Proximity partners of wild-type MALT1 in human Jurkat T cells by UltraID biotin labelling

MALT1 is a paracaspase that joins CARD11 and BCL10 in the CBM complex after antigen-receptor engagement, driving NF-κB activation in lymphocytes. MALT1-knockout Jurkat T cells were reconstituted with wild-type MALT1 fused to UltraID, a small biotin ligase that tags proteins close to the bait. Biotinylated proteins were captured on streptavidin beads and compared with cells in which UltraID is separated from MALT1 by a self-cleaving P2A peptide, so both are made but not joined.

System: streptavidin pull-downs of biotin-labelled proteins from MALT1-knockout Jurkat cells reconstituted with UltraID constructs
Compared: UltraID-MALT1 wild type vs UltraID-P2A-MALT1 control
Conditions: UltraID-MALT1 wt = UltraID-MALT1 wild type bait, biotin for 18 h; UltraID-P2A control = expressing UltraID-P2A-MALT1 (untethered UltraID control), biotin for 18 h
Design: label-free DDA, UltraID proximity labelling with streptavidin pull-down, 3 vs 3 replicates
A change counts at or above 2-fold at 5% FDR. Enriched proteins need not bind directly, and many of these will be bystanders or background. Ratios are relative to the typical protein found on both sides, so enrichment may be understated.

Of 658 proteins compared, 192 were enriched.

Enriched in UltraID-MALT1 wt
gene	name	fold	replicates agreeing	q
MALT1	Mucosa-associated lymphoid tissue lymphoma translocation protein 1	73×	3/3	0.0006
TNRC6B	Trinucleotide repeat-containing gene 6B protein	45×	3/3	0.0006
YTHDF2	YTH domain-containing family protein 2	30×	3/3	0.001
BCL10	B-cell lymphoma/leukemia 10	28×	3/3	0.0007
STIP1	Stress-induced-phosphoprotein 1	24×	3/3	0.002
SCYL2	SCY1-like protein 2	19×	3/3	0.01
CEP85	Centrosomal protein of 85 kDa	18×	3/3	0.0008
PPID	Peptidyl-prolyl cis-trans isomerase D	17×	3/3	0.006
NUDC	Nuclear migration protein nudC	14×	3/3	0.0009
HSPA8	Heat shock cognate 71 kDa protein	14×	3/3	0.0009
LYPLA2	Acyl-protein thioesterase 2	14×	3/3	0.02
ST13/ST13P5/ST13P4	Hsc70-interacting protein	13×	3/3	0.003
LPP	Lipoma-preferred partner	13×	3/3	0.003
RANBP2	E3 SUMO-protein ligase RanBP2	12×	3/3	0.04
SUGT1	Protein SGT1 homolog	11×	3/3	0.001
WNK1	Serine/threonine-protein kinase WNK1	11×	3/3	0.02
TNRC6C	Trinucleotide repeat-containing gene 6C protein	11×	3/3	0.009
SH3GLB2	Endophilin-B2	10×	3/3	0.003
ANKRD17	Ankyrin repeat domain-containing protein 17	10×	3/3	0.006
NFATC2	Nuclear factor of activated T-cells, cytoplasmic 2	10×	3/3	0.006
ANKHD1	Ankyrin repeat and KH domain-containing protein 1	8.9×	3/3	0.02
TCP1	T-complex protein 1 subunit alpha	8.7×	3/3	0.02
CACYBP	Calcyclin-binding protein	8.3×	3/3	0.03
SEC16A	Protein transport protein Sec16A	7.7×	3/3	0.03
ATG2B	Autophagy-related protein 2 homolog B	7.1×	3/3	0.02
SARS1	Serine--tRNA ligase, cytoplasmic	6.9×	3/3	0.006
NUDCD2	NudC domain-containing protein 2	6.8×	3/3	0.02
CKAP5	Cytoskeleton-associated protein 5	6.7×	3/3	0.03
PALD1	Paladin	6.5×	3/3	0.02
DPYSL2	Dihydropyrimidinase-related protein 2	6×	3/3	0.03
ERBIN	Erbin	5.8×	3/3	0.04
AAK1	AP2-associated protein kinase 1	5.5×	3/3	0.04
SYNRG	Synergin gamma	5.4×	3/3	0.03
CCZ1/CCZ1B	Vacuolar fusion protein CCZ1 homolog	5.3×	3/3	0.02
ZYX	Zyxin	5.3×	3/3	0.01
PAK2	Serine/threonine-protein kinase PAK 2	5.3×	3/3	0.03
PDCD5	Programmed cell death protein 5	5.2×	3/3	0.05
CASP3	Caspase-3	5.2×	3/3	0.04
TLN1	Talin-1	5.1×	3/3	0.01
TBC1D5	TBC1 domain family member 5	5.1×	3/3	0.03
HAUS6	HAUS augmin-like complex subunit 6	5×	3/3	0.03
AARS1	Alanine--tRNA ligase, cytoplasmic	4.5×	3/3	0.02
FNBP1	Formin-binding protein 1	4.4×	3/3	0.04
ATP6V1A	V-type proton ATPase catalytic subunit A	4.4×	3/3	0.04
MPP1	55 kDa erythrocyte membrane protein	4.4×	3/3	0.02
DCP1A	mRNA-decapping enzyme 1A	4.2×	3/3	0.04
PCBP2	Poly(rC)-binding protein 2	3.7×	3/3	0.05
FASN	Fatty acid synthase	3.6×	3/3	0.04
EDC4	Enhancer of mRNA-decapping protein 4	3.4×	3/3	0.03
ZC3HAV1	Zinc finger CCCH-type antiviral protein 1	3.4×	3/3	0.04
CNN2	Calponin-2	3.4×	3/3	0.03
VPS13C	Intermembrane lipid transfer protein VPS13C	3.4×	3/3	0.05
GTSF1	Gametocyte-specific factor 1	3.3×	3/3	0.04
CCT5	T-complex protein 1 subunit epsilon	3.1×	3/3	0.04
CCT8	T-complex protein 1 subunit theta	3.1×	3/3	0.04
NUP58	Nucleoporin p58/p45	2.7×	3/3	0.04

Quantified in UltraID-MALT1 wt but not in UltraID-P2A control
gene name	protein name	replicates detected
CDV3	Protein CDV3 homolog	3/3
FKBP4	Peptidyl-prolyl cis-trans isomerase FKBP4	3/3
HELZ	Probable helicase with zinc finger domain	3/3
GCC1	GRIP and coiled-coil domain-containing protein 1	3/3
CUL2	Cullin-2	3/3
NUDCD3	NudC domain-containing protein 3	3/3
YTHDF1	YTH domain-containing family protein 1	3/3
PATL1	Protein PAT1 homolog 1	3/3
RASAL3	RAS protein activator like-3	3/3
NUFIP2	FMR1-interacting protein NUFIP2	3/3
CDC37	Hsp90 co-chaperone Cdc37	3/3
NACA	Nascent polypeptide-associated complex subunit alpha, muscle-specific form	3/3
STMN2	Stathmin-2	3/3
DNAJB1	DnaJ homolog subfamily B member 1	3/3
DBN1	Drebrin	3/3
NFATC3	Nuclear factor of activated T-cells, cytoplasmic 3	3/3
POLR2B	DNA-directed RNA polymerase II subunit RPB2	3/3
SMG7	Nonsense-mediated mRNA decay factor SMG7	3/3
RBMS1	RNA-binding motif, single-stranded-interacting protein 1	3/3
PICALM	Phosphatidylinositol-binding clathrin assembly protein	3/3
ZNF598	E3 ubiquitin-protein ligase ZNF598	3/3
BTF3	Transcription factor BTF3	3/3
PPP5C	Serine/threonine-protein phosphatase 5	3/3
FUBP3	Far upstream element-binding protein 3	3/3
PPP6R1	Serine/threonine-protein phosphatase 6 regulatory subunit 1	3/3
NUP214	Nuclear pore complex protein Nup214	3/3
PRRC2C	Protein PRRC2C	3/3
PAN3	PAN2-PAN3 deadenylation complex subunit PAN3	3/3
STAU1	Double-stranded RNA-binding protein Staufen homolog 1	3/3
PEX7	Peroxisomal targeting signal 2 receptor	3/3
STAT3	Signal transducer and activator of transcription 3	3/3
ARHGEF6	Rho guanine nucleotide exchange factor 6	3/3
ERCC6L	DNA excision repair protein ERCC-6-like	3/3
CD2AP	CD2-associated protein	3/3
CORO1C	Coronin-1C	3/3
EXOC3	Exocyst complex component 3	3/3
RIPK1	Receptor-interacting serine/threonine-protein kinase 1	3/3
MBNL1	Muscleblind-like protein 1	3/3
XRN1	5'-3' exoribonuclease 1	3/3
ARFGAP1	ADP-ribosylation factor GTPase-activating protein 1	3/3
EIF4G2	Eukaryotic translation initiation factor 4 gamma 2	3/3
MARF1	Meiosis regulator and mRNA stability factor 1	3/3
DDX6	Probable ATP-dependent RNA helicase DDX6	3/3
CIP2A	Protein CIP2A	3/3
CSDE1	Cold shock domain-containing protein E1	3/3
NDRG3	Protein NDRG3	3/3
GNE	Bifunctional UDP-N-acetylglucosamine 2-epimerase/N-acetylmannosamine kinase	3/3
TTC9C	Tetratricopeptide repeat protein 9C	3/3
VTA1	Vacuolar protein sorting-associated protein VTA1 homolog	3/3
TLE5	TLE family member 5	3/3
NME1	Nucleoside diphosphate kinase A	3/3
PSMC2	26S proteasome regulatory subunit 7	3/3
BRCC3	Lys-63-specific deubiquitinase BRCC36	3/3
HSPA4L	Heat shock 70 kDa protein 4L	3/3
C1orf198	Uncharacterized protein C1orf198	3/3
NEDD1	Protein NEDD1	3/3
RPAP3	RNA polymerase II-associated protein 3	3/3
RBM4	RNA-binding protein 4	3/3
PLIN3	Perilipin-3	3/3
TANK	TRAF family member-associated NF-kappa-B activator	3/3
WASHC5	WASH complex subunit 5	3/3
NUP88	Nuclear pore complex protein Nup88	3/3
IGBP1	Immunoglobulin-binding protein 1	3/3
EPB41	Protein 4.1	3/3
PRRC2A	Protein PRRC2A	3/3
DOK2	Docking protein 2	3/3
SNX1	Sorting nexin-1	3/3
ELOVL5	Very long chain fatty acid elongase 5	3/3
PRAG1	Inactive tyrosine-protein kinase PRAG1	3/3
CRYBG1	Beta/gamma crystallin domain-containing protein 1	3/3
NUP93	Nuclear pore complex protein Nup93	3/3
GIGYF2	GRB10-interacting GYF protein 2	3/3
APBB1IP	Amyloid beta A4 precursor protein-binding family B member 1-interacting protein	3/3
CGN	Cingulin	3/3
STK10	Serine/threonine-protein kinase 10	3/3
FAM114A2	Protein FAM114A2	3/3
FKBP15	FK506-binding protein 15	3/3
CTTN	Src substrate cortactin	3/3
NCKIPSD	NCK-interacting protein with SH3 domain	3/3
NECAP2	Adaptin ear-binding coat-associated protein 2	3/3
RAB27A	Ras-related protein Rab-27A	3/3
CAMSAP1	Calmodulin-regulated spectrin-associated protein 1	3/3
GNPDA1	Glucosamine-6-phosphate deaminase 1	3/3
FAM193A	Protein FAM193A	3/3
NEDD9	Enhancer of filamentation 1	3/3
RAB10	Ras-related protein Rab-10	3/3
NUMB	Protein numb homolog	3/3
PEBP1	Phosphatidylethanolamine-binding protein 1	3/3
CRTC2	CREB-regulated transcription coactivator 2	3/3
TRAF3IP3	TRAF3-interacting JNK-activating modulator	3/3
RBBP9	Serine hydrolase RBBP9	3/3
STAM/STAM2	Signal transducing adapter molecule 1	3/3
EIF4E2	Eukaryotic translation initiation factor 4E type 2	3/3
PUM2	Pumilio homolog 2	3/3
SPAG9	C-Jun-amino-terminal kinase-interacting protein 4	3/3
CNN3	Calponin-3	3/3
PALM2AKAP2	PALM2-AKAP2 fusion protein	3/3
CRYZ	Quinone oxidoreductase	3/3
MRPS28	Mitochondrial ribosomal protein S28	3/3
PSMD6	26S proteasome non-ATPase regulatory subunit 6	3/3
FKBPL	FK506-binding protein-like	3/3
ABRAXAS2	BRISC complex subunit Abraxas 2	3/3
YEATS2	YEATS domain-containing protein 2	3/3
BTF3L4	Transcription factor BTF3 homolog 4	3/3
CHMP4B	Charged multivesicular body protein 4b	3/3
THEMIS	Protein THEMIS	3/3
ZC3H7A	Zinc finger CCCH domain-containing protein 7A	3/3
PALLD	Palladin	3/3
ESYT1	Extended synaptotagmin-1	3/3
TBC1D15	TBC1 domain family member 15	3/3
DGKA	Diacylglycerol kinase alpha	3/3
ATE1	Arginyl-tRNA--protein transferase 1	3/3
CUEDC2	CUE domain-containing protein 2	3/3
SKA3	Spindle and kinetochore-associated protein 3	3/3
YTHDF3	YTH domain-containing family protein 3	3/3
NUP54	Nucleoporin p54	3/3
ANKRD44	Serine/threonine-protein phosphatase 6 regulatory ankyrin repeat subunit B	3/3
DVL2	Segment polarity protein dishevelled homolog DVL-2	3/3
PSMA4	Proteasome subunit alpha type-4	3/3
EZR	Ezrin	3/3
GIT1	ARF GTPase-activating protein GIT1	3/3
SEC23IP	SEC23-interacting protein	3/3
TRAPPC13	Trafficking protein particle complex subunit 13	3/3
UPF1	Regulator of nonsense transcripts 1	3/3
ZAP70	Tyrosine-protein kinase ZAP-70	3/3
STAT6	Signal transducer and activator of transcription 6	3/3
RNF214	RING finger protein 214	3/3
CNOT1	CCR4-NOT transcription complex subunit 1	3/3
MYO18A	Unconventional myosin-XVIIIa	3/3
FHOD1	FH1/FH2 domain-containing protein 1	3/3
EIF3H	Eukaryotic translation initiation factor 3 subunit H	3/3
PIKFYVE	1-phosphatidylinositol 3-phosphate 5-kinase	3/3
ZC3H12A	Endoribonuclease ZC3H12A	3/3
LARP4	La-related protein 4	3/3
ARHGAP5	Rho GTPase-activating protein 5	3/3
SCAMP3	Secretory carrier-associated membrane protein 3	3/3

BCL10, the direct MALT1 partner in the CBM complex, is strongly enriched, and NFATC2 from T-cell receptor signalling also appears. Many enriched proteins are HSP70/HSP90 chaperones and co-chaperones (HSPA8, STIP1, ST13, SUGT1, NUDC, FKBP4, CDC37), which often gather around an expressed fusion bait. A further group belongs to mRNA silencing and decay (TNRC6B, TNRC6C, YTHDF1, YTHDF2, PATL1, EDC4); proximity labelling marks neighbours, not only direct binders.